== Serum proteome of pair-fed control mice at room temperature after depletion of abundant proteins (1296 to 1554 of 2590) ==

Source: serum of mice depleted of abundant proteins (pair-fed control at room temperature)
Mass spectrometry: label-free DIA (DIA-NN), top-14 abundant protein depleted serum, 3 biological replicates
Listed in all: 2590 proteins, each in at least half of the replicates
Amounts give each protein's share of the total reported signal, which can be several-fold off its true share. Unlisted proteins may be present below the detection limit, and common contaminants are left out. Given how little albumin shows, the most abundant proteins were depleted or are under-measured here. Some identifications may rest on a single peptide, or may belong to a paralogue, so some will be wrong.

gene	protein	amount (ppm)
Hsp90b1	Endoplasmin	16
Upp1	Uridine phosphorylase 1	16
Pfkp	ATP-dependent 6-phosphofructokinase, platelet type	16
Gda	Guanine deaminase	16
Abraxas2	BRISC complex subunit Abraxas 2	16
Ctsb	Cathepsin B	16
Atp5f1b	ATP synthase F(1) complex catalytic subunit beta, mitochondrial	16
Tcof1	Treacle protein	16
Lyn	Tyrosine-protein kinase Lyn	16
Inpp5d	Phosphatidylinositol 3,4,5-trisphosphate 5-phosphatase 1	16
Drg1	Developmentally-regulated GTP-binding protein 1	16
Smoc2	SPARC-related modular calcium-binding protein 2	16
Insl3	Insulin-like 3	16
Ddx19a	ATP-dependent RNA helicase DDX19A	16
Itpka	Inositol-trisphosphate 3-kinase A	16
Diaph2	Protein diaphanous homolog 2	16
Hbs1l	HBS1-like protein	16
Dmkn	Dermokine	16
Eif3i	Eukaryotic translation initiation factor 3 subunit I	15
Actr10	Actin-related protein 10	15
Larp1	La-related protein 1	15
Fen1	Flap endonuclease 1	15
Mdh2	Malate dehydrogenase, mitochondrial	15
Myo18a	Unconventional myosin-XVIIIa	15
Dynll1/Dynll2	Dynein light chain 1, cytoplasmic	15
Gdi2	Rab GDP dissociation inhibitor beta	15
Klc3	Kinesin light chain 3	15
Slit2	Slit homolog 2 protein	15
Pdgfc	Platelet-derived growth factor C	15
Map4	Microtubule-associated protein 4	15
Pip4k2c	Phosphatidylinositol 5-phosphate 4-kinase type-2 gamma	15
Ptprf/Ptprd	Receptor-type tyrosine-protein phosphatase F	15
Grhpr	Glyoxylate reductase/hydroxypyruvate reductase	15
Set	Protein SET	15
St6galnac1	Alpha-N-acetylgalactosaminide alpha-2,6-sialyltransferase 1	15
Ndufa4	Cytochrome c oxidase subunit NDUFA4	15
Dnaja4	DnaJ homolog subfamily A member 4	15
Rabgap1	Rab GTPase-activating protein 1	15
Idh3a	Isocitrate dehydrogenase [NAD] subunit alpha, mitochondrial	15
Parp3	Protein mono-ADP-ribosyltransferase PARP3	15
Mfge8	Lactadherin	15
Snrpf	Small nuclear ribonucleoprotein F	15
Rnf114	E3 ubiquitin-protein ligase RNF114	15
Ist1	IST1 homolog	15
Tars3	Threonine--tRNA ligase 2, cytoplasmic	15
Ptpn1	Tyrosine-protein phosphatase non-receptor type 1	15
Kcnab2	Voltage-gated potassium channel subunit beta-2	15
Ear2	Eosinophil cationic protein 2	15
Stom	Stomatin	15
Dek	Protein DEK	15
Ppp2r2a/Ppp2r2c	Serine/threonine-protein phosphatase 2A 55 kDa regulatory subunit B alpha isoform	15
Ppid	Peptidyl-prolyl cis-trans isomerase D	15
Grb14	Growth factor receptor-bound protein 14	15
Myl11	Myosin regulatory light chain 11	15
Acsl1	Long-chain-fatty-acid--CoA ligase 1	15
Pabpn1	Polyadenylate-binding protein 2	15
Nt5c2	Cytosolic purine 5'-nucleotidase	15
Gstt2	Glutathione S-transferase theta-2	15
Srgap2/Srgap1	SLIT-ROBO Rho GTPase-activating protein 2	15
Usp24	Ubiquitin carboxyl-terminal hydrolase 24	15
Dhx9	ATP-dependent RNA helicase A	15
Srrt	Serrate RNA effector molecule homolog	15
Prorsd1	Prolyl-tRNA synthetase associated domain-containing protein 1	15
Myl6b	Myosin light chain 6B	15
Ccdc6	Coiled-coil domain-containing protein 6	15
Ubl4a	Ubiquitin-like protein 4A	15
Wdr1	WD repeat-containing protein 1	14
Itgb2	Integrin beta-2	14
Oaf	Out at first protein homolog	14
Ap1m1/Ap1m2	AP-1 complex subunit mu-1	14
Cideb	Lipid transferase CIDEB	14
Nek7	Serine/threonine-protein kinase Nek7	14
Sh3glb1	Endophilin-B1	14
Eif4g2	Eukaryotic translation initiation factor 4 gamma 2	14
Bcar1	Breast cancer anti-estrogen resistance protein 1	14
Sds	L-serine dehydratase/L-threonine deaminase	14
Usp45	Ubiquitin carboxyl-terminal hydrolase 45	14
Inmt	Indolethylamine N-methyltransferase	14
Vcpip1	Deubiquitinating protein VCPIP1	14
U2af2	Splicing factor U2AF 65 kDa subunit	14
Naa35	N-alpha-acetyltransferase 35, NatC auxiliary subunit	14
Cdk16/Cdk17/Cdk18	Cyclin-dependent kinase 16	14
Sftpb	Pulmonary surfactant-associated protein B	14
Mark2	Serine/threonine-protein kinase MARK2	14
Dera	Deoxyribose-phosphate aldolase	14
Treml1	Trem-like transcript 1 protein	14
Ptbp3	Polypyrimidine tract-binding protein 3	14
Arfip1	Arfaptin-1	14
Srsf7	Serine/arginine-rich splicing factor 7	14
Focad	Focadhesin	14
Ube2d3/Ube2d2/Ube2d2b	Ubiquitin-conjugating enzyme E2 D3	14
Hs3st3a1/Hs3st3b1	Heparan sulfate glucosamine 3-O-sulfotransferase 3A1	14
Exoc3	Exocyst complex component 3	14
Col11a1	Collagen alpha-1(XI) chain	14
Ganab	Neutral alpha-glucosidase AB	14
Col12a1	Collagen alpha-1(XII) chain	14
Dhrs4	Dehydrogenase/reductase SDR family member 4	14
Elmo1	Engulfment and cell motility protein 1	14
Comp	Cartilage oligomeric matrix protein	14
Fcho2	F-BAR domain only protein 2	14
Trappc5	Trafficking protein particle complex subunit 5	14
Gstz1	Maleylacetoacetate isomerase	14
Naga	Alpha-N-acetylgalactosaminidase	14
Ddx5	Probable ATP-dependent RNA helicase DDX5	14
Stk38l	Serine/threonine-protein kinase 38-like	14
Exoc5	Exocyst complex component 5	14
Naxd	ATP-dependent (S)-NAD(P)H-hydrate dehydratase	14
Plin3	Perilipin-3	14
Comt	Catechol O-methyltransferase	14
Rpl37a	Large ribosomal subunit protein eL43	14
Kif21a	Kinesin-like protein KIF21A	14
Mpst	3-mercaptopyruvate sulfurtransferase	14
Defa2/Defa3/Defa7/…	Alpha-defensin 2	13
Strbp/Ilf3	Spermatid perinuclear RNA-binding protein	13
Nucks1	Nuclear ubiquitous casein and cyclin-dependent kinase substrate 1	13
Gtf2f1	General transcription factor IIF subunit 1	13
Selenbp1/Selenbp2	Methanethiol oxidase	13
Stxbp1	Syntaxin-binding protein 1	13
Arhgap10	Rho GTPase-activating protein 10	13
Rpl8	Large ribosomal subunit protein uL2	13
Igtp	Immunity-related GTPase family M protein 3	13
Stk26	Serine/threonine-protein kinase 26	13
Prex1	Phosphatidylinositol 3,4,5-trisphosphate-dependent Rac exchanger 1 protein	13
Etfa	Electron transfer flavoprotein subunit alpha, mitochondrial	13
Sh3kbp1	SH3 domain-containing kinase-binding protein 1	13
Nsfl1c	NSFL1 cofactor p47	13
Fadd	FAS-associated death domain protein	13
Fbl	rRNA 2'-O-methyltransferase fibrillarin	13
Acadm	Medium-chain specific acyl-CoA dehydrogenase, mitochondrial	13
Arfgef2	Brefeldin A-inhibited guanine nucleotide-exchange protein 2	13
Psmb7	Proteasome subunit beta type-7	13
Tmem263	Transmembrane protein 263	13
Rbm22	Pre-mRNA-splicing factor RBM22	13
Aco1	Cytoplasmic aconitate hydratase	13
Gk	Glycerol kinase	13
Ktn1	Kinectin	13
Psmd6	26S proteasome non-ATPase regulatory subunit 6	13
Aida	Axin interactor, dorsalization-associated protein	13
Olfml3	Olfactomedin-like protein 3	13
Usp4/Usp15	Ubiquitin carboxyl-terminal hydrolase 4	13
Gmfb/Gmfg	Glia maturation factor beta	13
Srp9	Signal recognition particle 9 kDa protein	13
Nf2	Merlin	13
Klhl41	Kelch-like protein 41	13
Otud7b	OTU domain-containing protein 7B	13
Adss2	Adenylosuccinate synthetase isozyme 2	13
Supt16h	FACT complex subunit SPT16	13
Gmps	GMP synthase [glutamine-hydrolyzing]	13
Xpnpep1	Xaa-Pro aminopeptidase 1	13
Denr	Density-regulated protein	13
Icam1	Intercellular adhesion molecule 1	13
Mpo	Myeloperoxidase	13
Tnc	Tenascin	13
Cxcl10	C-X-C motif chemokine 10	13
Ppic	Peptidyl-prolyl cis-trans isomerase C	13
Copb1	Coatomer subunit beta	13
Tgm2	Protein-glutamine gamma-glutamyltransferase 2	13
Atg3	Ubiquitin-like-conjugating enzyme ATG3	13
Lims2	LIM and senescent cell antigen-like-containing domain protein 2	13
Map2k2	Dual specificity mitogen-activated protein kinase kinase 2	13
Gfpt1	Glutamine--fructose-6-phosphate aminotransferase [isomerizing] 1	13
Klhdc4	Kelch domain-containing protein 4	13
Ppp5c	Serine/threonine-protein phosphatase 5	13
Fnbp1	Formin-binding protein 1	13
Ppp1ca	Serine/threonine-protein phosphatase PP1-alpha catalytic subunit	13
Lypla1	Acyl-protein thioesterase 1	13
Reep6	Receptor expression-enhancing protein 6	13
Srpx	Sushi-repeat-containing protein SRPX	12
RTRAF	RNA transcription, translation and transport factor protein	12
Map4k1	Mitogen-activated protein kinase kinase kinase kinase 1	12
Aldh8a1	2-aminomuconic semialdehyde dehydrogenase	12
Clec10a	C-type lectin domain family 10 member A	12
Prcp	Lysosomal Pro-X carboxypeptidase	12
Cd37	Leukocyte antigen CD37	12
Dennd6a	Protein DENND6A	12
Sec31a	Protein transport protein Sec31A	12
Naa25	N-alpha-acetyltransferase 25, NatB auxiliary subunit	12
Exoc7	Exocyst complex component 7	12
Prkcb	Protein kinase C beta type	12
Grn	Progranulin	12
Timp2	Metalloproteinase inhibitor 2	12
Fgfbp1	Fibroblast growth factor-binding protein 1	12
Vrk1	Serine/threonine-protein kinase VRK1	12
Capza2/Capza1	F-actin-capping protein subunit alpha-2	12
Naa20	N-alpha-acetyltransferase 20	12
Sdf2	Stromal cell-derived factor 2	12
Vwf	von Willebrand factor	12
Mstn/Gdf11	Growth/differentiation factor 8	12
Sipa1l3	Signal-induced proliferation-associated 1-like protein 3	12
Cmtr1	Cap-specific mRNA (nucleoside-2'-O-)-methyltransferase 1	12
Tkt	Transketolase	12
Scgb3a1	Secretoglobin family 3A member 1	12
Ccdc87	Coiled-coil domain-containing protein 87	12
Copz1	Coatomer subunit zeta-1	12
Pdha1	Pyruvate dehydrogenase E1 component subunit alpha, somatic form, mitochondrial	12
Arhgap6	Rho GTPase-activating protein 6	12
Sult1a1	Sulfotransferase 1A1	12
Serpina10	Protein Z-dependent protease inhibitor	12
Mia	Melanoma-derived growth regulatory protein	12
Ppa1	Inorganic pyrophosphatase	12
Prmt3	Protein arginine N-methyltransferase 3	12
Cfap20	Cilia- and flagella-associated protein 20	12
Apom	Apolipoprotein M	12
Mat1a	S-adenosylmethionine synthase isoform type-1	12
Arhgef12	Rho guanine nucleotide exchange factor 12	12
Cpz	Carboxypeptidase Z	12
Plcl1	Inactive phospholipase C-like protein 1	12
Mettl13	eEF1A lysine and N-terminal methyltransferase	12
Cxcl14	C-X-C motif chemokine 14	12
Fst	Follistatin	12
Hpf1	Histone PARylation factor 1	12
Diras1	GTP-binding protein Di-Ras1	12
Pdgfd	Platelet-derived growth factor D	12
Prss23	Serine protease 23	12
Cass4	Cas scaffolding protein family member 4	12
Hspa4l	Heat shock 70 kDa protein 4L	12
Fgd3	FYVE, RhoGEF and PH domain-containing protein 3	12
Tektl1	Tektin-like protein 1	12
Cand2	Cullin-associated NEDD8-dissociated protein 2	12
Bud31	Protein BUD31 homolog	12
Fbln7	Fibulin-7	12
Uba2	SUMO-activating enzyme subunit 2	12
C1qtnf5	Complement C1q tumor necrosis factor-related protein 5	12
Cab39/Cab39l	Calcium-binding protein 39	12
Tcp11l2	T-complex protein 11-like protein 2	12
Ppp1r13b	Apoptosis-stimulating of p53 protein 1	12
Aldh1a7	Aldehyde dehydrogenase, cytosolic 1	12
Aamdc	Mth938 domain-containing protein	12
Nemf	Ribosome quality control complex subunit NEMF	12
Eif4b	Eukaryotic translation initiation factor 4B	11
Cops4	COP9 signalosome complex subunit 4	11
Ccndbp1	Cyclin-D1-binding protein 1	11
Ubp1	Upstream-binding protein 1	11
Myoc	Myocilin	11
Rbp4	Retinol-binding protein 4	11
Ppm1b/Ppm1a	Protein phosphatase 1B	11
Lama4	Laminin subunit alpha-4	11
Gstk1	Glutathione S-transferase kappa 1	11
Pcolce2	Procollagen C-endopeptidase enhancer 2	11
Asap1	Arf-GAP with SH3 domain, ANK repeat and PH domain-containing protein 1	11
Gp1ba	Platelet glycoprotein Ib alpha chain	11
Snrpb/Snrpn	Small nuclear ribonucleoprotein-associated protein B	11
Cdk5	Cyclin-dependent kinase 5	11
Impact	Protein IMPACT	11
Tsn	Translin	11
Sdsl	Serine dehydratase-like	11
Cd2ap	CD2-associated protein	11
Lire1	LINE-1 retrotransposable element ORF1 protein	11
Eif4g3	Eukaryotic translation initiation factor 4 gamma 3	11
Nub1	NEDD8 ultimate buster 1	11
Park7	Parkinson disease protein 7 homolog	11
Lypla2	Acyl-protein thioesterase 2	11
Rnf213	E3 ubiquitin-protein ligase RNF213	11
Amdhd1	Probable imidazolonepropionase	11
Papss1	Bifunctional 3'-phosphoadenosine 5'-phosphosulfate synthase 1	11
Ppil1	Peptidyl-prolyl cis-trans isomerase-like 1	11
Ampd3	AMP deaminase 3	11
Phldb1	Pleckstrin homology-like domain family B member 1	11
Notch2	Neurogenic locus notch homolog protein 2	11